Rattus norvegicus Fbln7, Fibulin 7

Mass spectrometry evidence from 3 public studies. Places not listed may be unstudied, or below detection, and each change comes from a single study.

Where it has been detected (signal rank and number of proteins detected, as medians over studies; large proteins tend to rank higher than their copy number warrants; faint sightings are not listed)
- urine [no. 520 of 1900 (1 study)]
- RCS cells [no. 1900 of 3400 (1 study)]

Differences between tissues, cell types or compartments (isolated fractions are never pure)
- synaptic vesicle fraction vs synaptosome fraction, in Rattus norvegicus brain: quantified only in Synaptic vesicles (n=3)